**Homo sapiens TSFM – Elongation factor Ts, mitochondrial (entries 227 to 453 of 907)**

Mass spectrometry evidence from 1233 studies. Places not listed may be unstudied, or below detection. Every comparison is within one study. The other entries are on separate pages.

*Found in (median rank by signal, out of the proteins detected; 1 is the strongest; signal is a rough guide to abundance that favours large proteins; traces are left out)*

* OECM-1 cells — no. 1600 of 6700 (1 study)
* heart — no. 1300 of 4200 (3 studies, 1200 to 2000)
* left ventricle — no. 1400 of 5000 (5 studies, 740 to 1800)
* A431 cells — no. 1700 of 7900 (3 studies, 1600 to 2300)
* OCI-AML5 cells — no. 1500 of 5900 (1 study)
* ECRF24 cells — no. 1100 of 3300 (1 study)
* jejunal enteroids — no. 1600 of 6700 (1 study)
* Ewing sarcoma xenograft tumors (Homo sapiens with Mus musculus) — no. 1500 of 5600 (1 study)
* Patu-T cells — no. 1000 of 2800 (1 study)
* glioma stem cells — no. 1600 of 7000 (3 studies, 1500 to 2000)
* type 1 skeletal muscle fibers — no. 850 of 1900 (1 study)
* NCI-H660 cells — no. 1900 of 9500 (1 study)
* gingival fibroblasts (Homo sapiens with Human alphaherpesvirus 1) — no. 1400 of 5200 (1 study)
* paraganglioma — no. 1200 of 3500 (1 study)
* podocytes — no. 1100 of 2900 (1 study)
* BT-549 cells — no. 1500 of 5900 (4 studies, 1200 to 1800)
* MKN45 cells — no. 980 of 2400 (1 study)
* myospheres — no. 990 of 2500 (1 study)
* A549-hACE2 cells — no. 1600 of 6700 (1 study)
* A549-hACE2 cells (Homo sapiens with Severe acute respiratory syndrome coronavirus 2) — no. 1600 of 6700 (1 study)
* UPMM2 cells — no. 1100 of 3000 (1 study)
* iPSC-derived cardiac cells — no. 1700 of 6800 (1 study)
* cultured breast cell line — no. 1700 of 6900 (1 study)
* SKOV3-IP1 cells — no. 1600 of 6300 (1 study)
* pericytes (Homo sapiens with Severe acute respiratory syndrome coronavirus 2) — no. 1600 of 6500 (1 study)
* pericytes (Homo sapiens with Human immunodeficiency virus 1 with Severe acute respiratory syndrome coronavirus 2) — no. 1600 of 6500 (1 study)
* anterior lens capsule — no. 1500 of 5500 (1 study)
* A549 cells (Homo sapiens with Severe acute respiratory syndrome coronavirus 2) — no. 1300 of 4100 (4 studies, 860 to 1600)
* iPSC-derived endothelial cells — no. 1700 of 6700 (1 study)
* BT40 cells — no. 1400 of 4600 (1 study)
* chronic lymphocytic leukemia cells — no. 1300 of 3800 (3 studies, 1000 to 1600)
* Jurkat cells — no. 1600 of 6200 (17 studies, middle half 1300 to 1900)
* OCI-AML2 cells — no. 1500 of 5200 (2 studies, 1400 to 1500)
* Ewing sarcoma cells — no. 1700 of 7300 (1 study)
* MDA-MB-415 cells — no. 1300 of 4000 (1 study)
* JJN-3 cells — no. 1900 of 8400 (1 study)
* HUVEC-CS cells — no. 1600 of 5900 (1 study)
* AC16 cells (Homo sapiens with Severe acute respiratory syndrome coronavirus 2) — no. 1400 of 4400 (1 study)
* imBMEP-A cells — no. 1200 of 3500 (1 study)
* retinal pigment epithelium — no. 1700 of 7100 (1 study)
* pancreatic cancer cell lines — no. 1200 of 3500 (1 study)
* HUVEC — no. 1600 of 6300 (6 studies, 1000 to 2200)
* neuroblastoma cells — no. 1100 of 2700 (2 studies, 100 to 2000)
* PEER cells — no. 1200 of 3400 (1 study)
* NCI-H1568 cells — no. 1700 of 7200 (1 study)
* myotubes — no. 1400 of 4800 (1 study)
* patient-derived tumoroids — no. 1700 of 6600 (1 study)
* NCI-H838 cells — no. 1200 of 3100 (1 study)
* AML blasts — no. 1600 of 5800 (2 studies, 1300 to 1900)
* right ventricle myocardium — no. 1100 of 2600 (1 study)
* SH-SY5Y cells — no. 1800 of 7300 (14 studies, middle half 1500 to 2400)
* Caki-1 cells — no. 1200 of 3400 (1 study)
* U1 cells (Homo sapiens with Human immunodeficiency virus 1) — no. 1700 of 6400 (1 study)
* LNCaP AI cells — no. 1700 of 6700 (1 study)
* monocyte-derived mature dendritic cells — no. 1300 of 3900 (1 study)
* 92-1 cells — no. 1200 of 2900 (1 study)
* H1792 cells — no. 1100 of 2900 (1 study)
* MCF10A cells — no. 1400 of 4500 (10 studies, middle half 1300 to 2000)
* mature monocyte-derived dendritic cells — no. 1300 of 3800 (1 study)
* monocyte-derived mature dendritic cells (Homo sapiens with Human alphaherpesvirus 2) — no. 1300 of 3900 (1 study)
* colorectal cancer organoids — no. 1700 of 6200 (3 studies, 1500 to 2000)
* DKFZ-BT40 cells — no. 1600 of 5600 (1 study)
* neural progenitor cells — no. 1800 of 7300 (3 studies, 1100 to 2700)
* kidney tubular epithelial cells — no. 2100 of 9200 (1 study)
* KM12 cells — no. 1600 of 5500 (2 studies, 1300 to 1900)
* cerebral organoids — no. 1700 of 6500 (6 studies, 1100 to 2300)
* SET-2 cells — no. 1700 of 5900 (1 study)
* PC-3 cells — no. 1700 of 6400 (9 studies, middle half 1400 to 2000)
* K029A cells — no. 1800 of 6600 (1 study)
* DU145 cells — no. 1700 of 6200 (2 studies, 1600 to 1800)
* JSQ-3 cells — no. 1200 of 3300 (1 study)
* H226 cells — no. 1200 of 3100 (1 study)
* H4 cells — no. 1600 of 5100 (1 study)
* trophectoderm stem cells — no. 1200 of 3000 (1 study)
* neuroepithelial stem cells — no. 1200 of 3200 (1 study)
* HGEK-16 gingival keratinocytes — no. 1200 of 3100 (1 study)
* OCI-AML3 cells — no. 1400 of 4300 (3 studies, 1300 to 2100)
* Merkel cell carcinoma xenograft tumor (Homo sapiens with Mus musculus) — no. 2300 of 11000 (1 study)
* peripheral blood leukemia cells — no. 1700 of 5600 (3 studies, 1400 to 1900)
* CHME3 cells — no. 1400 of 3800 (1 study)
* primary hepatocytes — no. 1600 of 5400 (2 studies, 1400 to 1800)
* MKN cells — no. 1000 of 2200 (1 study)
* HEL92.1.7 cells — no. 1700 of 5800 (1 study)
* UPMM3 cells — no. 1300 of 3200 (1 study)
* H1688 cells — no. 1000 of 2200 (1 study)
* DLD-1 cells — no. 1400 of 4200 (8 studies, middle half 1400 to 1600)
* Caki-2 cells — no. 1300 of 3300 (1 study)
* UMRC-2 cells — no. 1100 of 2400 (1 study)
* left atrium — no. 1600 of 5300 (1 study)
* 451Lu cells — no. 1400 of 4000 (1 study)
* MV4-11 cells — no. 1800 of 6300 (6 studies, 790 to 1900)
* hematopoietic stem cells — no. 1300 of 3500 (1 study)
* OMM2.5 cells — no. 1300 of 3400 (1 study)
* PNT1A cells — no. 1600 of 5300 (1 study)
* HGEK-16 gingival keratinocytes (Homo sapiens with Aggregatibacter aphrophilus with Aggregatibacter actinomycetemcomitans) — no. 1300 of 3300 (1 study)
* iPSC-derived neural cells — no. 2000 of 8300 (1 study)
* induced pluripotent stem cells — no. 1900 of 7300 (18 studies, middle half 1500 to 2100)
* skin organoid epidermis — no. 1900 of 7100 (1 study)
* VL-17A cells — no. 1800 of 6100 (1 study)
* Flp-In 293 cells — no. 2000 of 7700 (1 study)
* Purkinje cells — no. 1300 of 3400 (1 study)
* adrenal gland — no. 1900 of 6900 (2 studies, 1500 to 2200)
* brainstem — no. 1400 of 4000 (1 study)
* Hs 578T cells — no. 1700 of 5600 (2 studies, 1200 to 2200)
* ovarian tumor — no. 1900 of 7300 (3 studies, 1800 to 2700)
* Hep3B2.1-7 cells — no. 1800 of 6600 (1 study)
* hESC-derived organoids — no. 1900 of 7200 (1 study)
* U2OS cells — no. 1600 of 4800 (20 studies, middle half 1300 to 1800)
* adipocytes — no. 1400 of 3700 (2 studies, 900 to 1900)
* glioblastoma primary cells — no. 1300 of 3200 (1 study)
* U937 cells — no. 1800 of 6100 (4 studies, 1400 to 2400)
* bone marrow plasma cells — no. 1600 of 4900 (2 studies, 1300 to 1900)
* breast tumor — no. 1500 of 4100 (7 studies, 1200 to 2300)
* PC-3 and PC-3M cells — no. 1200 of 2600 (1 study)
* hepatocytes — no. 1400 of 3500 (7 studies, 1300 to 2000)
* OCI-Ly1 cells — no. 2000 of 7900 (1 study)
* melanoma — no. 2000 of 7400 (2 studies, 1600 to 2400)
* RS4;11 cells — no. 1800 of 5800 (1 study)
* monocyte-derived macrophages — no. 1700 of 5700 (7 studies, 870 to 2400)
* brain endothelial cells — no. 2100 of 8500 (1 study)
* ovarian carcinoma — no. 1500 of 4400 (1 study)
* aortic endothelial cells — no. 1800 of 6100 (2 studies, 1600 to 2000)
* SK-HEP-1 cells — no. 1400 of 3600 (1 study)
* cerebral cortex — no. 1600 of 4600 (4 studies, 1200 to 1900)
* interventricular septum — no. 1700 of 5400 (1 study)
* iPSC-derived neuronal cells — no. 2000 of 7600 (1 study)
* keratinocytes — no. 1500 of 4100 (6 studies, 1200 to 2300)
* HBEC3-KT cells — no. 1600 of 4600 (1 study)
* mature monocyte-derived dendritic cells (Homo sapiens with human herpesvirus 1) — no. 1400 of 3800 (1 study)
* myocardium — no. 1200 of 2800 (1 study)
* Mono-Mac-6 cells — no. 1800 of 6000 (1 study)
* heart left ventricle — no. 1500 of 4300 (4 studies, 1300 to 1700)
* SD-1 cells — no. 1800 of 5700 (1 study)
* NT2 cells — no. 1800 of 6100 (2 studies, 1400 to 2300)
* lung endothelial cells — no. 2200 of 8500 (1 study)
* giant cell tumor of bone cells — no. 2000 of 7000 (1 study)
* MIA PaCa-2 cells — no. 1700 of 5200 (11 studies, middle half 1400 to 1800)
* gingival epithelial cells — no. 790 of 1100 (1 study)
* RC-K8 cells — no. 2100 of 7800 (1 study)
* HFF-1 cells (Homo sapiens with Human betaherpesvirus 5) — no. 1700 of 5100 (1 study)
* patient-derived glioblastoma cells — no. 1500 of 4100 (1 study)
* SUP-T1 cells — no. 1200 of 2700 (2 studies, 1100 to 1400)
* MD55A3 cells — no. 2100 of 7700 (1 study)
* NLF cells — no. 1400 of 3600 (1 study)
* SK-OV-3 cells — no. 1600 of 4400 (4 studies, 1300 to 2100)
* iPSC-derived cardiomyocyte differentiation culture — no. 1600 of 4400 (1 study)
* amniotic fluid cells — no. 1200 of 2700 (1 study)
* bone marrow mesenchymal stem cells — no. 2000 of 7100 (1 study)
* kidney tubulointerstitium — no. 2000 of 6800 (1 study)
* intestinal epithelial cell monolayers — no. 1800 of 5500 (1 study)
* kidney cortex — no. 1600 of 4600 (2 studies, 1100 to 2100)
* MM6 cells — no. 1800 of 5900 (1 study)
* type 2 skeletal muscle fibers — no. 1000 of 1900 (1 study)
* colon organoids — no. 1800 of 5400 (2 studies, 1700 to 1800)
* cholangiocytes — no. 2100 of 7500 (1 study)
* intracellular in epithelial cells (Pseudomonas aeruginosa with Homo sapiens) — no. 1600 of 4200 (1 study)
* HCT-15 cells — no. 1800 of 5900 (2 studies, 770 to 2900)
* NBL-S cells — no. 1500 of 3900 (1 study)
* MKL-1 cells (Homo sapiens with Merkel cell polyomavirus) — no. 1500 of 3900 (1 study)
* liver endothelial cells — no. 2200 of 8400 (1 study)
* TEX cells — no. 2000 of 6800 (1 study)
* osteoblasts — no. 2000 of 7100 (1 study)
* C-28/I2 cells — no. 1500 of 3800 (1 study)
* memory T cells — no. 1800 of 5500 (1 study)
* iPS cells — no. 1500 of 3800 (4 studies, 1300 to 2000)
* SQ20B cells — no. 1400 of 3200 (1 study)
* colorectal adenoma — no. 1700 of 5200 (2 studies, 1700 to 1800)
* SUM159PT cells — no. 1800 of 5600 (6 studies, 890 to 3400)
* luminal progenitor cells — no. 1800 of 5800 (1 study)
* Huh7 xenograft tumor (Homo sapiens with Mus musculus) — no. 1600 of 4400 (1 study)
* adrenal medulla — no. 1200 of 2400 (1 study)
* HMEC-1 cells — no. 1400 of 3300 (1 study)
* A-498 cells — no. 1800 of 5300 (2 studies, 1600 to 1900)
* monocytes — no. 1300 of 3000 (1 study)
* monocyte-derived mature dendritic cells (Homo sapiens with Human alphaherpesvirus 1) — no. 1500 of 3900 (1 study)
* BT-474 cells — no. 1900 of 5800 (4 studies, 1300 to 2000)
* fibroblasts (Homo sapiens with human cytomegalovirus) — no. 2000 of 6600 (1 study)
* N/TERT keratinocytes — no. 1700 of 4700 (1 study)
* Expi293F cells — no. 1400 of 3400 (1 study)
* KBM-7 cells — no. 2100 of 7500 (1 study)
* Panc-1 cells — no. 1800 of 5600 (8 studies, middle half 1300 to 2400)
* OVSAHO cells — no. 1700 of 5000 (1 study)
* HLE-B3 cells — no. 1700 of 4600 (1 study)
* pancreatic stellate cells — no. 1600 of 4200 (1 study)
* kidney endothelial cells — no. 2300 of 8500 (1 study)
* ERα-CALUX cells — no. 1700 of 4700 (1 study)
* liver sinusoidal endothelial cells — no. 2000 of 6800 (1 study)
* fibroblasts (Homo sapiens with Human betaherpesvirus 5) — no. 2000 of 6900 (1 study)
* HGEK-16 gingival keratinocytes (Homo sapiens with Aggregatibacter aphrophilus) — no. 1400 of 3300 (1 study)
* iPSC-derived podocytes — no. 1400 of 3400 (1 study)
* dermal fibroblasts — no. 1900 of 5700 (9 studies, middle half 1800 to 2300)
* endothelial cells — no. 1600 of 4300 (1 study)
* SiHa cells (Homo sapiens with Human papillomavirus type 16) — no. 1600 of 3900 (1 study)
* HK-2 cells — no. 1700 of 4600 (2 studies, 680 to 2700)
* MOLT-16 cells — no. 1400 of 3400 (1 study)
* astrocytes — no. 1600 of 4000 (3 studies, 1100 to 2300)
* neurons — no. 1900 of 5800 (1 study)
* A549 cells (Homo sapiens with Simian adenovirus Y25 with Severe acute respiratory syndrome coronavirus 2) — no. 2000 of 6400 (1 study)
* pancreatic ductal adenocarcinoma xenograft (Homo sapiens with Mus musculus) — no. 1300 of 2800 (1 study)
* MDA-MB-468 cells — no. 1900 of 5600 (5 studies, 1100 to 3000)
* tonsil — no. 1800 of 5000 (1 study)
* kidney — no. 1500 of 3600 (6 studies, 780 to 2400)
* intermediate monocytes — no. 1600 of 4100 (1 study)
* CD34+ bone marrow cells — no. 1600 of 4100 (1 study)
* midbrain organoids — no. 2000 of 6300 (1 study)
* head and neck squamous cell carcinoma tumor — no. 2400 of 9200 (1 study)
* jejunal enterocytes — no. 2000 of 6200 (1 study)
* H4 neuroglioma cells — no. 1500 of 3500 (1 study)
* placenta barrier model — no. 2100 of 7000 (1 study)
* SU-DIPGXIII cells — no. 1300 of 2600 (1 study)
* DAOY cells — no. 1900 of 5900 (2 studies, 1700 to 2200)
* double-positive cells — no. 1900 of 5800 (1 study)
* teratoma — no. 1500 of 3400 (1 study)
* mammary xenograft tumor (Homo sapiens with Mus musculus) — no. 2300 of 8100 (1 study)
* blood outgrowth endothelial cells — no. 2300 of 8300 (1 study)
* colon goblet cells — no. 2100 of 6800 (1 study)
* PL45 cells — no. 1300 of 2500 (1 study)
* iPSC-derived midbrain dopaminergic neurons — no. 2100 of 6800 (2 studies, 1900 to 2300)
* PL-21 cells — no. 1900 of 5700 (1 study)
* T24 cells — no. 1900 of 5700 (3 studies, 1200 to 1900)
* subcutaneous adipose tissue — no. 1800 of 4800 (2 studies, 1700 to 1800)
* naive pluripotent stem cells — no. 1700 of 4300 (1 study)
* embryoid bodies — no. 2200 of 7200 (1 study)
* KGN cells — no. 1600 of 4100 (3 studies, 1400 to 2500)
* induced neurons — no. 2100 of 6700 (4 studies, 1300 to 2600)
* CD8+ CAR-T cells — no. 2100 of 6400 (1 study)
* HepaRG cells — no. 1200 of 2200 (2 studies)